Title: SMT1 (Cycloartenol-C-24-methyltransferase), Arabidopsis thaliana

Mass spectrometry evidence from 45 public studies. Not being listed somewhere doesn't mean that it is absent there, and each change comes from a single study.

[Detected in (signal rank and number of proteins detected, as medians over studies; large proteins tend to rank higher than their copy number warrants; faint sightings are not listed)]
- embryo [#510 of 1900 (1 study)]
- mature pollen [#1100 of 3700 (1 study)]
- root [#1500 of 6600 (5 studies, 1100 to 1900)]
- cultured cells [#1200 of 3500 (3 studies, 1100 to 2500)]
- rosette [#1400 of 3800 (3 studies, 970 to 2100)]
- seedling [#1700 of 4300 (17 studies, middle half 1200 to 2200)]
- whole plant [#1900 of 4600 (5 studies, 1100 to 2400)]
- leaf epidermis [#1800 of 3700 (1 study)]
- cell suspension culture [#2100 of 4800 (1 study)]
- leaf [#1800 of 3200 (3 studies, 1500 to 2100)]
- shoot [#2100 of 4400 (5 studies, 140 to 3200)]
- leaf epidermis (Arabidopsis thaliana with Fusarium graminearum) [#2100 of 3600 (1 study)]
- seed [#4500 of 7800 (1 study)]

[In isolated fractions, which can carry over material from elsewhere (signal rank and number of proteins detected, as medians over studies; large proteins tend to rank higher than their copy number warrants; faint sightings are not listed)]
- shoot, thylakoids [#330 of 2600 (1 study)]
- chloroplasts [#810 of 3700 (1 study)]

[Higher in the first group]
- pNHP2 line vs wild type [leaves of 28-day-old Arabidopsis thaliana plants]: 1.8x (n=3)
- imbibed (48 h) vs after-ripened seeds, monosomal fraction [seeds of Arabidopsis thaliana accession Col-0]: 6.9x (n=3)
- imbibed (48 h) vs freshly harvested seeds, polysomal fraction [seeds of Arabidopsis thaliana accession Col-0]: 6.5x (n=3)
- 48 h phosphate resupply vs continued phosphate starvation [shoots of Arabidopsis thaliana seedlings]: 2x (n=4)

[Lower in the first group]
- 24 h white light vs 0 h (etiolated) [whole seedlings of Arabidopsis thaliana Col-0 grown 3 days in the dark]: 1.7x (n=3)
- carbon starvation vs control with carbon [Arabidopsis thaliana Col-0 plants]: 4.7x (n=4)
- carbon starvation vs control with carbon, in atg5 knockout [Arabidopsis thaliana plants]: 3x (n=4)
- carbon starvation vs control with carbon, in atg7 knockout [Arabidopsis thaliana plants]: 3.1x (n=4)
- carbon starvation vs control with carbon, in atg8 nine-gene mutant [Arabidopsis thaliana plants]: 3.6x (n=4)

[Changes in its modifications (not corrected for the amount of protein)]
- K234 ubiquitination (K-ε-GG) (Q9LM02): dexamethasone (10 µM, 6 h, VND7 induction) vs mock, in VND7-VP16-GR line [10-day-old Arabidopsis thaliana seedlings]: 1.5x higher (n=4)